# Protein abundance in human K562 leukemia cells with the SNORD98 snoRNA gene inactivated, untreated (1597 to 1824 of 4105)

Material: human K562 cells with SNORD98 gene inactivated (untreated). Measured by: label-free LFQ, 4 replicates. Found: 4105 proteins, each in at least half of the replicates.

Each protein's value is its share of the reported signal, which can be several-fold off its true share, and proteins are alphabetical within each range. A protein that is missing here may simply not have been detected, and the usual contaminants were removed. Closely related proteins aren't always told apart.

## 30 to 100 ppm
- AAAS (Aladin)
- ABL2 (Tyrosine-protein kinase ABL2)
- ACAA1 (3-ketoacyl-CoA thiolase, peroxisomal)
- AIFM2 (Ferroptosis suppressor protein 1)
- ANAPC7 (Anaphase-promoting complex subunit 7)
- AP1G1 (AP-1 complex subunit gamma-1)
- ARF5 (ADP-ribosylation factor 5)
- ARL1 (ADP-ribosylation factor-like protein 1)
- ARPC5 (Actin-related protein 2/3 complex subunit 5)
- ATP5MK (ATP synthase F(0) complex subunit k, mitochondrial)
- ATP6V1E1 (V-type proton ATPase subunit E 1)
- ATXN10 (Ataxin-10)
- BANF1 (Barrier-to-autointegration factor)
- BMS1 (Ribosome biogenesis protein BMS1 homolog)
- BTK (Tyrosine-protein kinase BTK)
- CAST (Calpastatin)
- CBFB (Core-binding factor subunit beta)
- CDK2 (Cyclin-dependent kinase 2)
- CDK6 (Cyclin-dependent kinase 6)
- CDV3 (Protein CDV3 homolog)
- CENPF (Centromere protein F)
- CLIC2 (Chloride intracellular channel protein 2)
- CLIC4 (Chloride intracellular channel protein 4)
- CLPX (ATP-dependent clpX-like chaperone, mitochondrial)
- CNOT1 (CCR4-NOT transcription complex subunit 1)
- CNPY2 (Protein canopy homolog 2)
- COIL (Coilin)
- COPE (Coatomer subunit epsilon)
- COX5B (Cytochrome c oxidase subunit 5B, mitochondrial)
- CTU2 (Cytoplasmic tRNA 2-thiolation protein 2)
- CUL1 (Cullin-1)
- DAD1 (Dolichyl-diphosphooligosaccharide--protein glycosyltransferase subunit DAD1)
- DCAF7 (DDB1- and CUL4-associated factor 7)
- DDX27 (Probable ATP-dependent RNA helicase DDX27)
- DDX50 (ATP-dependent RNA helicase DDX50)
- DDX52 (Probable ATP-dependent RNA helicase DDX52)
- DFFA (DNA fragmentation factor subunit alpha)
- DHCR24 (Delta(24)-sterol reductase)
- DHRS11 (Dehydrogenase/reductase SDR family member 11)
- DLST (Dihydrolipoyllysine-residue succinyltransferase component of 2-oxoglutarate dehydrogenase complex, mitochondrial)
- DNAAF5 (Dynein axonemal assembly factor 5)
- DNAJC7 (DnaJ homolog subfamily C member 7)
- DNPEP (Aspartyl aminopeptidase)
- DNTTIP2 (Deoxynucleotidyltransferase terminal-interacting protein 2)
- DRAP1 (Dr1-associated corepressor)
- DYNLT1 (Dynein light chain Tctex-type 1)
- ELAC2 (Zinc phosphodiesterase ELAC protein 2)
- ELOVL1 (Very long chain fatty acid elongase 1)
- ELP3 (Elongator complex protein 3)
- EMC1 (ER membrane protein complex subunit 1)
- ENOPH1 (Enolase-phosphatase E1)
- EPS15 (Epidermal growth factor receptor substrate 15)
- ERCC2 (General transcription and DNA repair factor IIH helicase subunit XPD)
- FADS1 (Acyl-CoA (8-3)-desaturase)
- FAF2 (FAS-associated factor 2)
- FAM136A (Protein FAM136A)
- FHOD1 (FH1/FH2 domain-containing protein 1)
- FRG1 (Protein FRG1)
- FYTTD1 (UAP56-interacting factor)
- GATA1 (Erythroid transcription factor)
- GATAD2A (Transcriptional repressor p66-alpha)
- GET4 (Golgi to ER traffic protein 4 homolog)
- GIGYF2 (GRB10-interacting GYF protein 2)
- GNL2 (Nucleolar GTP-binding protein 2)
- GNPDA1 (Glucosamine-6-phosphate deaminase 1)
- HELZ (Probable helicase with zinc finger domain)
- HGS (Hepatocyte growth factor-regulated tyrosine kinase substrate)
- HIBADH (3-hydroxyisobutyrate dehydrogenase, mitochondrial)
- HNRNPH2 (Heterogeneous nuclear ribonucleoprotein H2)
- HSD17B11 (Estradiol 17-beta-dehydrogenase 11)
- HTRA2 (Serine protease HTRA2, mitochondrial)
- IDH3B (Isocitrate dehydrogenase [NAD] subunit beta, mitochondrial)
- IGF2R (Cation-independent mannose-6-phosphate receptor)
- ITGA5 (Integrin alpha-5)
- ITPA (Inosine triphosphate pyrophosphatase)
- KIF22 (Kinesin-like protein KIF22)
- KIF23 (Kinesin-like protein KIF23)
- KIF2A (Kinesin-like protein KIF2A)
- KTN1 (Kinectin)
- LAMTOR1 (Ragulator complex protein LAMTOR1)
- LARP4B (La-related protein 4B)
- LARS2 (Leucine--tRNA ligase, mitochondrial)
- LIMS1 (LIM and senescent cell antigen-like-containing domain protein 1)
- LLPH (Protein LLP homolog)
- LNPEP (Leucyl-cystinyl aminopeptidase)
- LSG1 (Large subunit GTPase 1 homolog)
- LSM7 (U6 snRNA-associated Sm-like protein LSm7)
- MAGEC1 (Melanoma-associated antigen C1)
- MAGEC2 (Melanoma-associated antigen C2)
- MBOAT7 (Membrane-bound acylglycerophosphatidylinositol O-acyltransferase MBOAT7)
- MCCC2 (Methylcrotonoyl-CoA carboxylase beta chain, mitochondrial)
- MCTS1/MCTS2 (Malignant T-cell-amplified sequence 1)
- ME2 (NAD-dependent malic enzyme, mitochondrial)
- MEMO1 (Protein MEMO1)
- MESD (LRP chaperone MESD)
- METAP2 (Methionine aminopeptidase 2)
- MGST3 (Glutathione S-transferase 3, mitochondrial)
- MKRN2 (E3 ubiquitin-protein ligase makorin-2)
- MLEC (Malectin)
- MMS19 (MMS19 nucleotide excision repair protein homolog)
- MPHOSPH10 (U3 small nucleolar ribonucleoprotein protein MPP10)
- MRE11 (Double-strand break repair protein MRE11)
- MRPL14 (Large ribosomal subunit protein uL14m)
- MRPS22 (Small ribosomal subunit protein mS22)
- MYH14 (Myosin-14)
- NAA50 (N-alpha-acetyltransferase 50)
- NAE1 (NEDD8-activating enzyme E1 regulatory subunit)
- NAPRT (Nicotinate phosphoribosyltransferase)
- NARS2 (Asparaginyl-tRNA synthetase)
- NCSTN (Nicastrin)
- NDRG2 (Protein NDRG2)
- NDUFA9 (NADH dehydrogenase [ubiquinone] 1 alpha subcomplex subunit 9, mitochondrial)
- NDUFS4 (NADH dehydrogenase [ubiquinone] iron-sulfur protein 4, mitochondrial)
- NFS1 (Cysteine desulfurase)
- NGLY1 (Peptide-N(4)-(N-acetyl-beta-glucosaminyl)asparagine amidase)
- NHLRC2 (NHL repeat-containing protein 2)
- NHP2 (H/ACA ribonucleoprotein complex subunit 2)
- NLE1 (Notchless protein homolog 1)
- NOL7 (U3 small nucleolar RNA-associated protein NOL7)
- NOL9 (Polynucleotide 5'-hydroxyl-kinase NOL9)
- NRAS/KRAS/HRAS (GTPase NRas)
- NSDHL (Sterol-4-alpha-carboxylate 3-dehydrogenase, decarboxylating)
- NUCB2 (Nucleobindin-2)
- NUP160 (Nuclear pore complex protein Nup160)
- NUP37 (Nucleoporin Nup37)
- NUP50 (Nuclear pore complex protein Nup50)
- NUP88 (Nuclear pore complex protein Nup88)
- OGDH (2-oxoglutarate dehydrogenase complex component E1)
- OSGEP (tRNA N6-adenosine threonylcarbamoyltransferase)
- OTUB1 (Ubiquitin thioesterase OTUB1)
- OTUD6B (Deubiquitinase OTUD6B)
- OXA1L (Mitochondrial inner membrane protein OXA1L)
- PCM1 (Pericentriolar material 1)
- PCYT2 (Ethanolamine-phosphate cytidylyltransferase)
- PDCD10 (Programmed cell death protein 10)
- PDCD2L (Programmed cell death protein 2-like)
- PDE12 (2',5'-phosphodiesterase 12)
- PDHX (Pyruvate dehydrogenase protein X component, mitochondrial)
- PDLIM7 (PDZ and LIM domain protein 7)
- PDS5A (Sister chromatid cohesion protein PDS5 homolog A)
- PGP (Glycerol-3-phosphate phosphatase)
- PGPEP1 (Pyroglutamyl-peptidase 1)
- PHF5A (PHD finger-like domain-containing protein 5A)
- PITPNB (Phosphatidylinositol transfer protein beta isoform)
- PLEC (Plectin)
- PLOD3 (Multifunctional procollagen lysine hydroxylase and glycosyltransferase LH3)
- POLD2 (DNA polymerase delta subunit 2)
- PPIE (Peptidyl-prolyl cis-trans isomerase E)
- PPIL2 (RING-type E3 ubiquitin-protein ligase PPIL2)
- PPIL4 (Peptidyl-prolyl cis-trans isomerase-like 4)
- PPP1R12A (Protein phosphatase 1 regulatory subunit 12A)
- PPP5C (Serine/threonine-protein phosphatase 5)
- PPP6R3 (Serine/threonine-protein phosphatase 6 regulatory subunit 3)
- PRKAG1 (5'-AMP-activated protein kinase subunit gamma-1)
- PRKAR2A (cAMP-dependent protein kinase type II-alpha regulatory subunit)
- PRKRA (Interferon-inducible double-stranded RNA-dependent protein kinase activator A)
- PRPF31 (U4/U6 small nuclear ribonucleoprotein Prp31)
- PRPF6 (Pre-mRNA-processing factor 6)
- PRRC2C (Protein PRRC2C)
- PSMD9 (26S proteasome non-ATPase regulatory subunit 9)
- PSMG3 (Proteasome assembly chaperone 3)
- PTGES2 (Prostaglandin E synthase 2)
- PTPA (Serine/threonine-protein phosphatase 2A activator)
- PTPN11 (Tyrosine-protein phosphatase non-receptor type 11)
- PTRH2 (Peptidyl-tRNA hydrolase 2, mitochondrial)
- PURA (Transcriptional activator protein Pur-alpha)
- PUS1 (Pseudouridylate synthase 1 homolog)
- RAB21 (Ras-related protein Rab-21)
- RAB3GAP2 (Rab3 GTPase-activating protein non-catalytic subunit)
- RANBP9 (Ran-binding protein 9)
- RBM27 (RNA-binding protein 27)
- RBM33 (RNA-binding protein 33)
- RCL1 (RNA 3'-terminal phosphate cyclase-like protein)
- RCOR1 (REST corepressor 1)
- RDH11 (Retinol dehydrogenase 11)
- RECQL (ATP-dependent DNA helicase Q1)
- REXO2 (Oligoribonuclease, mitochondrial)
- RNMT (mRNA cap guanine-N(7) methyltransferase)
- RPP30 (Ribonuclease P protein subunit p30)
- RRM2 (Ribonucleoside-diphosphate reductase subunit M2)
- RRS1 (Ribosome biogenesis regulatory protein homolog)
- RTCA (RNA 3'-terminal phosphate cyclase)
- SAMM50 (Sorting and assembly machinery component 50 homolog)
- SAR1B (Small COPII coat GTPase SAR1B)
- SBNO1 (Protein strawberry notch homolog 1)
- SCAF4 (SR-related and CTD-associated factor 4)
- SCFD1 (Sec1 family domain-containing protein 1)
- SDCBP (Syntenin-1)
- SEC16A (Protein transport protein Sec16A)
- SEC22B (Vesicle-trafficking protein SEC22b)
- SEC62 (Translocation protein SEC62)
- SELENBP1 (Methanethiol oxidase)
- SIN3B (Paired amphipathic helix protein Sin3b)
- SKA3 (Spindle and kinetochore-associated protein 3)
- SLC25A24 (Mitochondrial adenyl nucleotide antiporter SLC25A24)
- SLC2A3/SLC2A14 (Solute carrier family 2, facilitated glucose transporter member 3)
- SMARCE1 (SWI/SNF-related matrix-associated actin-dependent regulator of chromatin subfamily E member 1)
- SMC1A (Structural maintenance of chromosomes protein 1A)
- SMNDC1 (Survival of motor neuron-related-splicing factor 30)
- SNX3 (Sorting nexin-3)
- SPTA1 (Spectrin alpha chain, erythrocytic 1)
- SRP68 (Signal recognition particle subunit SRP68)
- SRPK2 (SRSF protein kinase 2)
- STAT1 (Signal transducer and activator of transcription 1-alpha/beta)
- TBCD (Tubulin-specific chaperone D)
- TBCE (Tubulin-specific chaperone E)
- TBL1XR1 (F-box-like/WD repeat-containing protein TBL1XR1)
- TFCP2 (Alpha-globin transcription factor CP2)
- THUMPD1 (THUMP domain-containing protein 1)
- TMA16 (Translation machinery-associated protein 16)
- TMEM165 (Putative divalent cation/proton antiporter TMEM165)
- TPMT (Thiopurine S-methyltransferase)
- TYMS (Thymidylate synthase)
- UBA5 (Ubiquitin-like modifier-activating enzyme 5)
- UBLCP1 (Ubiquitin-like domain-containing CTD phosphatase 1)
- UBR1 (E3 ubiquitin-protein ligase UBR1)
- UGGT1 (UDP-glucose:glycoprotein glucosyltransferase 1)
- UTP14A (U3 small nucleolar RNA-associated protein 14 homolog A)
- UTP3 (Something about silencing protein 10)
- VPS4A (Vacuolar protein sorting-associated protein 4A)
- WASF2 (Actin-binding protein WASF2)
- WDR33 (pre-mRNA 3' end processing protein WDR33)
- WDR75 (WD repeat-containing protein 75)
- XRN2 (5'-3' exoribonuclease 2)
- YIPF5 (Protein YIPF5)
- ZC3H18 (Zinc finger CCCH domain-containing protein 18)
- ZC3HAV1 (Zinc finger CCCH-type antiviral protein 1)
- ZNF622 (Cytoplasmic 60S subunit biogenesis factor ZNF622)